**Protein-tyrosine kinase 6 (Ptk6), Mus musculus**

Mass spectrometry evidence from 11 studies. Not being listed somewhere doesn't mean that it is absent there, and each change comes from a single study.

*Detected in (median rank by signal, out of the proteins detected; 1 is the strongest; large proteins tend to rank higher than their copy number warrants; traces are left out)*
* colon [#3600 of 8800 (3 studies, 3400 to 4500)]
* small intestine [#3300 of 6900 (1 study)]
* colon epithelial cells [#3900 of 7300 (2 studies, 3600 to 4300)]
* intestine [#5000 of 8000 (1 study)]

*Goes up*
* intestinal epithelial cells isolated from the colon of mice | wild-type Citrobacter rodentium infection vs uninfected | 2.1× (n=2)
* back skin of adult mice | imiquimod with vehicle gel vs vehicle gel only | 2.6× (n=6)

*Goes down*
* single pre-implantation mouse embryos | FOXO inhibitor vs none, both under mTOR inhibitor for 2 days | 1.6× (n=5)
* EpCAM+ colonic epithelial cells sorted from distal colon of C57BL/6 mice | C. rodentium-attached vs non-attached cells, wild-type infection at 6 dpi | 1.8× (n=3)
* EpCAM+ colonic epithelial cells sorted from distal colon of C57BL/6 mice | C. rodentium-attached vs non-attached cells, CRM12 infection at 6 dpi | 1.8× (n=3)